**XP_003133833.1 NADH dehydrogenase, Sus scrofa**

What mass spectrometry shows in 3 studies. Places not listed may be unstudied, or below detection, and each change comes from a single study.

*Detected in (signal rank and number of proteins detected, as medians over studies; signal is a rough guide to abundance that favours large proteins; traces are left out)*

heart [no. 180 of 1300 (2 studies, 150 to 200)]
skeletal muscle (thigh) [no. 320 of 1700 (1 study)]
skeletal muscle (upper arm) [no. 320 of 1600 (1 study)]
skeletal muscle [no. 390 of 1800 (2 studies, 300 to 480)]
biceps femoris muscle [no. 290 of 910 (1 study)]
triceps brachii muscle [no. 320 of 950 (1 study)]
muscle satellite cells [no. 1100 of 2700 (1 study)]

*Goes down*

skeletal muscle of domestic pigs; DMD exon 52 deletion vs wild type, younger than 1 week: 2.2-fold (n=4)